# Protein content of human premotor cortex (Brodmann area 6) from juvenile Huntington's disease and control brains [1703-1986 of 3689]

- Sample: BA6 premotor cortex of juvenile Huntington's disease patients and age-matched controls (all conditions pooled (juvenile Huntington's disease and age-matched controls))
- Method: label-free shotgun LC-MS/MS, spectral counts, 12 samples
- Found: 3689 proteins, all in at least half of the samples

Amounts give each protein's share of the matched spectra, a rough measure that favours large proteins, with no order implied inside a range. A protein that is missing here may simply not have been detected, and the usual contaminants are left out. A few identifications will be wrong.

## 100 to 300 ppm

| gene | protein id | protein |
| --- | --- | --- |
| AASDHPPT | Q9NRN7 | L-aminoadipate-semialdehyde dehydrogenase-phosphopantetheinyl transferase |
| ABCE1 | P61221 | ATP-binding cassette sub-family E member 1 |
| ABHD16A | O95870 | Phosphatidylserine lipase ABHD16A |
| ACAD9 | Q9H845 | Complex I assembly factor ACAD9, mitochondrial |
| ACSL1 | P33121 | Long-chain-fatty-acid--CoA ligase 1 |
| ADAM23 | O75077 | Disintegrin and metalloproteinase domain-containing protein 23 |
| AFDN | P55196 | Afadin |
| AGPS | O00116 | Alkyldihydroxyacetonephosphate synthase, peroxisomal |
| AGT | P01019 | Angiotensinogen |
| AIMP1 | Q12904 | Aminoacyl tRNA synthase complex-interacting multifunctional protein 1 |
| AIMP2 | Q13155 | Aminoacyl tRNA synthase complex-interacting multifunctional protein 2 |
| AIP | O00170 | AH receptor-interacting protein |
| ALDH3A2 | P51648 | Aldehyde dehydrogenase family 3 member A2 |
| ALDH7A1 | P49419 | Alpha-aminoadipic semialdehyde dehydrogenase |
| ANK1 | P16157 | Ankyrin-1 |
| ANKMY2 | Q8IV38 | Ankyrin repeat and MYND domain-containing protein 2 |
| APOL2 | J3KQL8 | Apolipoprotein L2 |
| APRT | P07741 | Adenine phosphoribosyltransferase |
| ARCN1 | P48444 | Coatomer subunit delta |
| ARFGEF2 | Q9Y6D5 | Brefeldin A-inhibited guanine nucleotide-exchange protein 2 |
| ARHGAP26 | Q9UNA1 | Rho GTPase-activating protein 26 |
| ARHGAP44 | Q17R89 | Rho GTPase-activating protein 44 |
| ARHGEF11 | O15085 | Rho guanine nucleotide exchange factor 11 |
| ATG3 | Q9NT62 | Ubiquitin-like-conjugating enzyme ATG3 |
| ATG4B | Q9Y4P1 | Cysteine protease ATG4B |
| ATP5MJ | P56378 | ATP synthase F(0) complex subunit j, mitochondrial |
| ATP9A | O75110 | Probable phospholipid-transporting ATPase IIA |
| AVL9 | Q8NBF6 | Late secretory pathway protein AVL9 homolog |
| B4DLN1 | B4DLN1 | cDNA FLJ60124, highly similar to Mitochondrial dicarboxylate carrier |
| BANF1 | O75531 | Barrier-to-autointegration factor |
| BCAP29 | Q9UHQ4 | B-cell receptor-associated protein 29 |
| BDH2 | Q9BUT1 | Dehydrogenase/reductase SDR family member 6 |
| BID | P55957 | BH3-interacting domain death agonist |
| BOLA2 | Q9H3K6 | BolA-like protein 2 |
| BPGM | P07738 | Bisphosphoglycerate mutase |
| BPNT1 | O95861 | 3'(2'),5'-bisphosphate nucleotidase 1 |
| BROX | Q5VW32 | BRO1 domain-containing protein BROX |
| BTF3L4 | Q96K17 | Transcription factor BTF3 homolog 4 |
| C2CD4C | Q8TF44 | C2 calcium-dependent domain-containing protein 4C |
| CAPN5 | O15484 | Calpain-5 |
| CARHSP1 | Q9Y2V2 | Calcium-regulated heat-stable protein 1 |
| CASK | O14936 | Peripheral plasma membrane protein CASK |
| CAV1 | Q03135 | Caveolin-1 |
| CCDC6 | Q16204 | Coiled-coil domain-containing protein 6 |
| CCT5 | P48643 | T-complex protein 1 subunit epsilon |
| CD44 | P16070 | CD44 antigen |
| CD59 | P13987 | CD59 glycoprotein |
| CD82 | P27701 | CD82 antigen |
| CDC42EP1 | Q00587 | Cdc42 effector protein 1 |
| CDK18 | Q07002 | Cyclin-dependent kinase 18 |
| CELF2 | Q5VZZ6 | CUGBP Elav-like family member 2 |
| CHGB | P05060 | Secretogranin-1 |
| CHP1 | Q99653 | Calcineurin B homologous protein 1 |
| CIAPIN1 | Q6FI81 | Anamorsin |
| CLDN11 | O75508 | Claudin-11 |
| CLIP1 | P30622 | CAP-Gly domain-containing linker protein 1 |
| CNKSR2 | Q8WXI2 | Connector enhancer of kinase suppressor of ras 2 |
| CNN3 | Q15417 | Calponin-3 |
| COL4A1 | P02462 | Collagen alpha-1(IV) chain |
| COX7A2 | P14406 | Cytochrome c oxidase subunit 7A2, mitochondrial |
| CPNE3 | O75131 | Copine-3 |
| CRABP1 | P29762 | Cellular retinoic acid-binding protein 1 |
| CRTC1 | Q6UUV9 | CREB-regulated transcription coactivator 1 |
| CSNK2A2 | P19784 | Casein kinase II subunit alpha' |
| CXADR | P78310 | Coxsackievirus and adenovirus receptor |
| CYP46A1 | Q9Y6A2 | Cholesterol 24-hydroxylase |
| DAG1 | Q14118 | Dystroglycan 1 |
| DCTN3 | O75935 | Dynactin subunit 3 |
| DGKZ | Q13574 | Diacylglycerol kinase zeta |
| DIABLO | Q9NR28 | Diablo IAP-binding mitochondrial protein |
| DLGAP4 | Q9Y2H0 | Disks large-associated protein 4 |
| DMXL1 | Q9Y485 | DmX-like protein 1 |
| DNAJA4 | Q8WW22 | DnaJ homolog subfamily A member 4 |
| DNPEP | Q9ULA0 | Aspartyl aminopeptidase |
| DOCK3 | Q8IZD9 | Dedicator of cytokinesis protein 3 |
| DOCK9 | Q9BZ29 | Dedicator of cytokinesis protein 9 |
| DUT | P33316 | Deoxyuridine 5'-triphosphate nucleotidohydrolase, mitochondrial |
| EIF3E | P60228 | Eukaryotic translation initiation factor 3 subunit E |
| EIF3I | Q13347 | Eukaryotic translation initiation factor 3 subunit I |
| EIF5 | P55010 | Eukaryotic translation initiation factor 5 |
| EPM2AIP1 | Q7L775 | EPM2A-interacting protein 1 |
| EPN2 | O95208 | Epsin-2 |
| ERI3 | O43414 | ERI1 exoribonuclease 3 |
| EVL | Q9UI08 | Ena/VASP-like protein |
| FAM131B | Q86XD5 | Protein FAM131B |
| FBXO41 | Q8TF61 | F-box only protein 41 |
| FGF1 | P05230 | Fibroblast growth factor 1 |
| FHIT | P49789 | Bis(5'-adenosyl)-triphosphatase |
| FIS1 | Q9Y3D6 | Mitochondrial fission 1 protein |
| FLII | Q13045 | Protein flightless-1 homolog |
| FLOT1 | O75955 | Flotillin-1 |
| FUNDC2 | Q9BWH2 | FUN14 domain-containing protein 2 |
| GATD1 | Q8NB37 | Glutamine amidotransferase-like class 1 domain-containing protein 1 |
| GATM | P50440 | Glycine amidinotransferase, mitochondrial |
| GFM1 | Q96RP9 | Elongation factor G, mitochondrial |
| GK | P32189 | Glycerol kinase |
| GLRX | P35754 | Glutaredoxin-1 |
| GLRX3 | O76003 | Glutaredoxin-3 |
| GLRX5 | Q86SX6 | Glutaredoxin-related protein 5, mitochondrial |
| GMPS | P49915 | GMP synthase [glutamine-hydrolyzing] |
| GNAI3 | P08754 | Guanine nucleotide-binding protein G(i) subunit alpha-3 |
| GNG10 | P50151 | Guanine nucleotide-binding protein G(I)/G(S)/G(O) subunit gamma-10 |
| GNG4 | P50150 | Guanine nucleotide-binding protein G(I)/G(S)/G(O) subunit gamma-4 |
| GNPDA2 | Q8TDQ7 | Glucosamine-6-phosphate deaminase 2 |
| GPC1 | P35052 | Glypican-1 |
| GSDME | O60443 | Gasdermin-E |
| GSTM1 | P09488 | Glutathione S-transferase Mu 1 |
| GSTT1 | P30711 | Glutathione S-transferase theta-1 |
| GSTT2B | P0CG30 | Glutathione S-transferase theta-2B |
| H2AC20/H2AC18 | Q16777 | Histone H2A type 2-C |
| HAPLN4 | Q86UW8 | Hyaluronan and proteoglycan link protein 4 |
| HMGCS1 | Q01581 | Hydroxymethylglutaryl-CoA synthase, cytoplasmic |
| HNRNPAB | D6R9P3 | Heterogeneous nuclear ribonucleoprotein A/B |
| HOOK3 | Q86VS8 | Protein Hook homolog 3 |
| HSDL1 | Q3SXM5 | Inactive hydroxysteroid dehydrogenase-like protein 1 |
| HTRA2 | O43464 | Serine protease HTRA2, mitochondrial |
| IAH1 | Q2TAA2 | Isoamyl acetate-hydrolyzing esterase 1 homolog |
| ILVBL | A1L0T0 | 2-hydroxyacyl-CoA lyase 2 |
| IMMT | Q16891 | MICOS complex subunit MIC60 |
| INPP1 | P49441 | Inositol polyphosphate 1-phosphatase |
| INPP5A | Q14642 | Inositol polyphosphate-5-phosphatase A |
| ISYNA1 | Q9NPH2 | Inositol-3-phosphate synthase 1 |
| IVD | P26440 | Isovaleryl-CoA dehydrogenase, mitochondrial |
| KIAA1217 | Q5T5P2 | Sickle tail protein homolog |
| KIAA1549 | Q9HCM3 | UPF0606 protein KIAA1549 |
| LAMTOR3 | Q9UHA4 | Ragulator complex protein LAMTOR3 |
| LGI3 | Q8N145 | Leucine-rich repeat LGI family member 3 |
| LYPLA2 | O95372 | Acyl-protein thioesterase 2 |
| LZIC | Q8WZA0 | Protein LZIC |
| MACROD2 | A1Z1Q3 | ADP-ribose glycohydrolase MACROD2 |
| MAL2 | Q969L2 | Protein MAL2 |
| MAP2K6 | P52564 | Dual specificity mitogen-activated protein kinase kinase 6 |
| MAP4 | F8W9U4 | Microtubule-associated protein |
| MAP6D1 | Q9H9H5 | MAP6 domain-containing protein 1 |
| MEAK7 | Q6P9B6 | MTOR-associated protein MEAK7 |
| MLEC | Q14165 | Malectin |
| MLF2 | Q15773 | Myeloid leukemia factor 2 |
| MMS19 | Q96T76 | MMS19 nucleotide excision repair protein homolog |
| MOBP | Q13875 | Myelin-associated oligodendrocyte basic protein |
| MPC2 | O95563 | Mitochondrial pyruvate carrier 2 |
| MRAS | O14807 | Ras-related protein M-Ras |
| MT-ATP8 | P03928 | ATP synthase F(0) complex subunit 8 |
| MTARC2 | Q969Z3 | Mitochondrial amidoxime reducing component 2 |
| MTMR1 | Q13613 | Phosphatidylinositol-3-phosphate phosphatase MTMR1 |
| MYEF2 | A0A0A0MR39 | Myelin expression factor 2 |
| NAE1 | Q13564 | NEDD8-activating enzyme E1 regulatory subunit |
| NDUFB3 | O43676 | NADH dehydrogenase [ubiquinone] 1 beta subcomplex subunit 3 |
| NDUFS1 | P28331 | NADH-ubiquinone oxidoreductase 75 kDa subunit, mitochondrial |
| NEBL | O76041 | Nebulette |
| NEDD8-MDP1 | E9PL57 | NEDD8-MDP1 readthrough |
| NEFM | P07197 | Neurofilament medium polypeptide |
| NIF3L1 | Q9GZT8 | NIF3-like protein 1 |
| NLGN2 | Q8NFZ4 | Neuroligin-2 |
| NLN | Q9BYT8 | Neurolysin, mitochondrial |
| NRBP2 | Q9NSY0 | Nuclear receptor-binding protein 2 |
| NRXN2 | Q9P2S2 | Neurexin-2 |
| NT5C2 | P49902 | Cytosolic purine 5'-nucleotidase |
| NUDT2 | P50583 | Bis(5'-nucleosyl)-tetraphosphatase [asymmetrical] |
| NUDT5 | Q9UKK9 | ADP-sugar pyrophosphatase |
| OGFR | Q9NZT2 | Opioid growth factor receptor |
| ORM2 | P19652 | Alpha-1-acid glycoprotein 2 |
| P2RX7 | Q99572 | P2X purinoceptor 7 |
| PACSIN2 | Q9UNF0 | Protein kinase C and casein kinase substrate in neurons protein 2 |
| PAIP1 | Q9H074 | Polyadenylate-binding protein-interacting protein 1 |
| PANK4 | Q9NVE7 | 4'-phosphopantetheine phosphatase |
| PDAP1 | Q13442 | 28 kDa heat- and acid-stable phosphoprotein |
| PDK3 | Q15120 | [Pyruvate dehydrogenase (acetyl-transferring)] kinase isozyme 3, mitochondrial |
| PDLIM5 | Q96HC4 | PDZ and LIM domain protein 5 |
| PEX19 | P40855 | Peroxisomal biogenesis factor 19 |
| PFDN2 | Q9UHV9 | Prefoldin subunit 2 |
| PFDN4 | Q9NQP4 | Prefoldin subunit 4 |
| PGM2 | Q96G03 | Phosphopentomutase |
| PLCG1 | P19174 | 1-phosphatidylinositol 4,5-bisphosphate phosphodiesterase gamma-1 |
| PLCL2 | Q9UPR0 | Inactive phospholipase C-like protein 2 |
| PLD3 | Q8IV08 | 5'-3' exonuclease PLD3 |
| PLEKHB1 | F5GZ38 | Pleckstrin homology domain-containing family B member 1 |
| PMVK | Q15126 | Phosphomevalonate kinase |
| PPFIA1 | Q13136 | Liprin-alpha-1 |
| PPM1F | P49593 | Protein phosphatase 1F |
| PPP1CA | P62136 | Serine/threonine-protein phosphatase PP1-alpha catalytic subunit |
| PPP1R12A | O14974 | Protein phosphatase 1 regulatory subunit 12A |
| PPP6R2 | O75170 | Serine/threonine-protein phosphatase 6 regulatory subunit 2 |
| PRKAA1 | Q13131 | 5'-AMP-activated protein kinase catalytic subunit alpha-1 |
| PRKAB2 | O43741 | 5'-AMP-activated protein kinase subunit beta-2 |
| PRPSAP1 | Q14558 | Phosphoribosyl pyrophosphate synthase-associated protein 1 |
| PSMA2 | P25787 | Proteasome subunit alpha type-2 |
| PSMB3 | P49720 | Proteasome subunit beta type-3 |
| PSMB6 | P28072 | Proteasome subunit beta type-6 |
| PSMD10 | O75832 | 26S proteasome non-ATPase regulatory subunit 10 |
| PSMD14 | O00487 | 26S proteasome non-ATPase regulatory subunit 14 |
| PSMD8 | P48556 | 26S proteasome non-ATPase regulatory subunit 8 |
| PSMD9 | O00233 | 26S proteasome non-ATPase regulatory subunit 9 |
| PTBP2 | Q9UKA9 | Polypyrimidine tract-binding protein 2 |
| PTGR2 | Q8N8N7 | Prostaglandin reductase 2 |
| PTMA | P06454 | Prothymosin alpha |
| PTP4A2 | Q12974 | Protein tyrosine phosphatase type IVA 2 |
| PTPRF | P10586 | Receptor-type tyrosine-protein phosphatase F |
| QARS1 | P47897 | Glutamine--tRNA ligase |
| QKI | Q96PU8 | KH domain-containing RNA-binding protein QKI |
| RAB2B | Q8WUD1 | Ras-related protein Rab-2B |
| RAB39B | Q96DA2 | Ras-related protein Rab-39B |
| RAB6B | Q9NRW1 | Ras-related protein Rab-6B |
| RALGAPB | Q86X10 | Ral GTPase-activating protein subunit beta |
| RASA1 | P20936 | Ras GTPase-activating protein 1 |
| RBBP4 | Q09028 | Histone-binding protein RBBP4 |
| RBP1 | P09455 | Retinol-binding protein 1 |
| RDH14 | Q9HBH5 | Retinol dehydrogenase 14 |
| REPS2 | Q8NFH8 | RalBP1-associated Eps domain-containing protein 2 |
| RIC8A | Q9NPQ8 | Chaperone Ric-8A |
| RIMBP2 | O15034 | RIMS-binding protein 2 |
| RPL11 | P62913 | Large ribosomal subunit protein uL5 |
| RPL14 | P50914 | Large ribosomal subunit protein eL14 |
| RPL23 | P62829 | Large ribosomal subunit protein uL14 |
| RPL27A | P46776 | Large ribosomal subunit protein uL15 |
| RPL28 | P46779 | Large ribosomal subunit protein eL28 |
| RPL36 | Q9Y3U8 | Large ribosomal subunit protein eL36 |
| RPL9 | P32969 | Large ribosomal subunit protein uL6 |
| RPS12 | P25398 | Small ribosomal subunit protein eS12 |
| RPS14 | P62263 | Small ribosomal subunit protein uS11 |
| RPS21 | P63220 | Small ribosomal subunit protein eS21 |
| RPS23 | P62266 | Small ribosomal subunit protein uS12 |
| RPS26 | P62854 | Small ribosomal subunit protein eS26 |
| RUVBL2 | Q9Y230 | RuvB-like 2 |
| SACS | Q9NZJ4 | Sacsin |
| SCAMP5 | Q8TAC9 | Secretory carrier-associated membrane protein 5 |
| SCYL1 | Q96KG9 | N-terminal kinase-like protein |
| SDCBP | O00560 | Syntenin-1 |
| SERPING1 | P05155 | Plasma protease C1 inhibitor |
| SHANK1 | Q9Y566 | SH3 and multiple ankyrin repeat domains protein 1 |
| SIRT5 | Q9NXA8 | NAD-dependent protein deacylase sirtuin-5, mitochondrial |
| SLC25A46 | Q96AG3 | Mitochondrial outer membrane protein SLC25A46 |
| SLC32A1 | Q9H598 | Vesicular inhibitory amino acid transporter |
| SLC9A1 | P19634 | Sodium/hydrogen exchanger 1 |
| SMAP1 | Q8IYB5 | Stromal membrane-associated protein 1 |
| SMS | P52788 | Spermine synthase |
| SNRNP200 | O75643 | U5 small nuclear ribonucleoprotein 200 kDa helicase |
| SNRPD2 | P62316 | Small nuclear ribonucleoprotein Sm D2 |
| SNX5 | Q9Y5X3 | Sorting nexin-5 |
| SNX9 | Q9Y5X1 | Sorting nexin-9 |
| SORD | Q00796 | Sorbitol dehydrogenase |
| SORT1 | Q99523 | Sortilin |
| SPTA1 | P02549 | Spectrin alpha chain, erythrocytic 1 |
| SRM | P19623 | Spermidine synthase |
| SRSF7 | Q16629 | Serine/arginine-rich splicing factor 7 |
| STK38L | Q9Y2H1 | Serine/threonine-protein kinase 38-like |
| STOM | P27105 | Stomatin |
| STUB1 | Q9UNE7 | E3 ubiquitin-protein ligase CHIP |
| STX6 | O43752 | Syntaxin-6 |
| STXBP6 | Q8NFX7 | Syntaxin-binding protein 6 |
| SUMO2 | P61956 | Small ubiquitin-related modifier 2 |
| SYNGR1 | O43759 | Synaptogyrin-1 |
| SYNPR | Q8TBG9 | Synaptoporin |
| SYT12 | Q8IV01 | Synaptotagmin-12 |
| SYT2 | Q8N9I0 | Synaptotagmin-2 |
| TACC1 | O75410 | Transforming acidic coiled-coil-containing protein 1 |
| TAF15 | Q92804 | TATA-binding protein-associated factor 2N |
| TARDBP | Q13148 | TAR DNA-binding protein 43 |
| TBC1D9B | Q66K14 | TBC1 domain family member 9B |
| TECR | Q9NZ01 | Very-long-chain enoyl-CoA reductase |
| TFRC | P02786 | Transferrin receptor protein 1 |
| TIMM9 | Q9Y5J7 | Mitochondrial import inner membrane translocase subunit Tim9 |
| TMED10 | P49755 | Transmembrane emp24 domain-containing protein 10 |
| TMEM65 | Q6PI78 | Transmembrane protein 65 |
| TMSB10 | P63313 | Thymosin beta-10 |
| TMX4 | Q9H1E5 | Thioredoxin-related transmembrane protein 4 |
| TNPO1 | Q92973 | Transportin-1 |
| TSC2 | P49815 | Tuberin |
| TSPAN7 | P41732 | Tetraspanin-7 |
| TST | Q16762 | Thiosulfate sulfurtransferase |
| TTC1 | Q99614 | Tetratricopeptide repeat protein 1 |
| TTLL12 | Q14166 | Tubulin--tyrosine ligase-like protein 12 |
| TXNDC17 | Q9BRA2 | Thioredoxin domain-containing protein 17 |
| TXNDC5 | Q8NBS9 | Thioredoxin domain-containing protein 5 |
| UBA5 | Q9GZZ9 | Ubiquitin-like modifier-activating enzyme 5 |
| UBXN1 | Q04323 | UBX domain-containing protein 1 |
| UFC1 | Q9Y3C8 | Ubiquitin-fold modifier-conjugating enzyme 1 |
| UFL1 | O94874 | E3 UFM1-protein ligase 1 |
| UFM1 | P61960 | Ubiquitin-fold modifier 1 |
| UQCR10 | Q9UDW1 | Cytochrome b-c1 complex subunit 9 |
| USP46 | P62068 | Ubiquitin carboxyl-terminal hydrolase 46 |
| VPS33B | Q9H267 | Vacuolar protein sorting-associated protein 33B |
| VPS53 | Q5VIR6 | Vacuolar protein sorting-associated protein 53 homolog |
| WIPI2 | Q9Y4P8 | WD repeat domain phosphoinositide-interacting protein 2 |
| WNK1 | Q9H4A3 | Serine/threonine-protein kinase WNK1 |